# TSTD2, Thiosulfate sulfurtransferase/rhodanese-like domain-containing protein 2, Homo sapiens

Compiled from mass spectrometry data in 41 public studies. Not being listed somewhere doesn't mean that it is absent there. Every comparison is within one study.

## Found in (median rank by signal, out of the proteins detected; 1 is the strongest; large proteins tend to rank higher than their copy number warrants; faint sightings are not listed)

saliva; #490 of 1000 (1 study)
iPSC-derived dopaminergic neurons; #3900 of 8800 (1 study)
blastocyst; #3500 of 5800 (1 study)
iPSC-derived endothelial cells; #3800 of 6700 (1 study)
K562 cells; #4000 of 7200 (4 studies, 3100 to 4800)
GP2d cells; #4000 of 6700 (1 study)
D283 Med cells; #4900 of 9600 (1 study)
induced pluripotent stem cells; #4700 of 8000 (5 studies, 4500 to 5300)
U2OS cells; #4900 of 7600 (2 studies, 3800 to 6100)
LM2 cells; #4900 of 7100 (1 study)
MM.1S cells; #5300 of 8300 (1 study)
HepG2 cells; #5300 of 8200 (1 study)
embryoid bodies; #5000 of 7200 (1 study)
urothelial cells (Homo sapiens with BK polyomavirus); #5200 of 7500 (1 study)
1321N1 cells; #6200 of 11000 (1 study)
urothelial cells; #5200 of 7500 (1 study)
HEK293T cells; #5600 of 8800 (2 studies, 4500 to 6800)
embryonic stem cells; #6000 of 9000 (1 study)
lymphoma cell lines; #6200 of 9100 (1 study)
foreskin fibroblasts; #6100 of 8800 (1 study)
LS180 cells; #6800 of 11000 (1 study)
HEK293 cells; #7200 of 11000 (1 study)

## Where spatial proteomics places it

cytosol; HEK293 cells

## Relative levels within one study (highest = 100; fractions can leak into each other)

LCC2 cells 100, MCF7 cells 98, HCC1187 cells 76, SK-BR-3 cells 66, down to HCC1569 cells 55
embryonic stem cells 100, embryoid bodies 79, foreskin fibroblasts 51

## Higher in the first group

primary B cells isolated from human peripheral blood and cultured; EBV infection (2 days) vs uninfected: 2.5-fold (n=3)
primary B cells isolated from human peripheral blood and cultured; EBV infection (4 days) vs uninfected: 2.3-fold (n=3)
primary B cells isolated from human peripheral blood and cultured; EBV infection (7 days) vs uninfected: 2.4-fold (n=3)
primary B cells isolated from human peripheral blood and cultured; EBV infection (14 days) vs uninfected: 2.1-fold (n=3)
human HCT116 cells with auxin-inducible degron-tagged UPF1; auxin-induced UPF1 depletion (12 h) vs DMSO: 1.7-fold (n=3)
human HCT116 cells with auxin-inducible degron-tagged UPF1; auxin-induced UPF1 depletion (15 h) vs DMSO: 1.7-fold (n=5)
human HCT116 cells with auxin-inducible degron-tagged UPF1; auxin-induced UPF1 depletion (18 h) vs DMSO: 2-fold (n=5)
human HCT116 cells with auxin-inducible degron-tagged UPF1; auxin-induced UPF1 depletion (24 h) vs DMSO: 2.1-fold (n=4)
human HFFF-TERT fibroblasts; MG132 (from 2 h after infection) vs no MG132, in vaccinia virus infection at 12 h: 1.5-fold (n=3)
early-stage non-small cell lung cancer tumours; large cell neuroendocrine carcinoma vs adenocarcinoma: 1.3-fold (n=10)
human SW1222 colorectal cancer cells; hypoxia vs normoxia, both at pH 7.4: 2.3-fold (n=3)

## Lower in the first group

cultured human cancer cells; IMT1 (96 h) vs untreated: 1.5-fold (n=5)
human HepG2 hepatoma cells; acetaminophen plus interleukin-6 vs interleukin-6 alone: 2.3-fold (n=3)
human HepG2 hepatoma cells; acetaminophen vs DMSO vehicle: 3.9-fold (n=3)
human induced pluripotent stem cells differentiated into keratinocytes in culture; day 17 of differentiation vs day 0: 2.5-fold (n=5)
human KOLF2.1J iPSCs differentiated into neurons in culture; day 7 of neuronal differentiation vs undifferentiated iPSCs: 1.6-fold (n=5)
human KOLF2.1J iPSCs differentiated into neurons in culture; day 10 of neuronal differentiation vs undifferentiated iPSCs: 1.9-fold (n=5)
human KOLF2.1J iPSCs differentiated into neurons in culture; day 14 of neuronal differentiation vs undifferentiated iPSCs: 2.2-fold (n=5)
in vitro differentiated human SGBS adipocytes; 10 µM TBBPA vs DMSO (8 days): 1.9-fold (n=4)
human SW1222 colorectal cancer cells; acidic pH 6.4 vs pH 7.4, both in hypoxia: 3.9-fold (n=3)

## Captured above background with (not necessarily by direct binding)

streptavidin pull-downs of biotinylated proteins from human Flp-In T-REx 293 cells expressing FLAG-TurboID constructs; FLAG-TurboID-UPF1 vs FLAG-TurboID alone, in SMG7 knockout cells with SMG5 knockdown: quantified only in UPF1 KO+SMG5 KD (n=3)
streptavidin pull-downs of biotinylated proteins from human HEK293 Flp-In T-REx cells expressing FLAG-TurboID constructs; RNPS1 C-terminal deletion-TurboID vs NLS-TurboID control: quantified only in RNPS1 DelC (n=4)
streptavidin pull-downs of biotinylated proteins from human Flp-In T-REx HEK293 cells; TurboID-SCAPER pull-down vs untagged cells, both with combretastatin A4: 2.9-fold (n=2)
APEX2 proximity-labelling streptavidin pull-downs from human HEK293 Flp-In T-REx cells; APEX2-ULK1 vs APEX2 alone, both with FIP200 siRNA: 2.7-fold (n=3)
streptavidin pull-downs of biotinylated proteins from human HEK293 DPP9 knockout Flp-In T-REx cells; HA-miniTurboID-DPP9 pull-down vs DPP9 knockout cells without bait: quantified only in mTB-DPP9 bait (n=3)
streptavidin pull-downs of biotinylated proteins from human HEK293 DPP9 knockout Flp-In T-REx cells; HA-miniTurboID-DPP9 S730A pull-down vs cells without bait, both with thapsigargin: quantified only in mTB-DPP9 S730A bait (n=2)
streptavidin pull-downs of biotinylated proteins from human MRC-5/hTERT lung fibroblasts expressing TurboID fusions; IFNAR2-TurboID vs Lyn11-GFP-TurboID, no IFN-α2: quantified only in IFNAR2 0 min (n=3)
streptavidin pull-downs of biotinylated proteins from human MRC-5/hTERT lung fibroblasts expressing TurboID fusions; IFNAR2-TurboID vs Lyn11-GFP-TurboID, both with IFN-α2 for 60 min: 5.9-fold (n=3)

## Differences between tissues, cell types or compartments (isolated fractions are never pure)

Homo sapiens; foreskin fibroblasts vs HS980 embryonic stem cells: 2-fold lower (n=3)